mindy3 – Ubiquitin carboxyl-terminal hydrolase MINDY-3 homolog in Drosophila melanogaster

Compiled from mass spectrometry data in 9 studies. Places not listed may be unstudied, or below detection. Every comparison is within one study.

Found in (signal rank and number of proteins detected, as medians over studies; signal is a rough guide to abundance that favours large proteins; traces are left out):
- preblastoderm embryo extract  rank 720 of 2500 (1 study)
- head  rank 1600 of 4600 (4 studies, 520 to 2300)
- prepupa  rank 2100 of 6900 (1 study)
- testis  rank 2200 of 5700 (1 study)
- S2R+ cells  rank 2900 of 4200 (1 study)

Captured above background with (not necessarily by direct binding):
- detour:GFP pull-down vs GFP alone, in anti-GFP pull-downs from Drosophila S2 cells vs anti-GFP pull-downs from Drosophila S2 cells expressing GFP: quantified only in detour:GFP (n=3)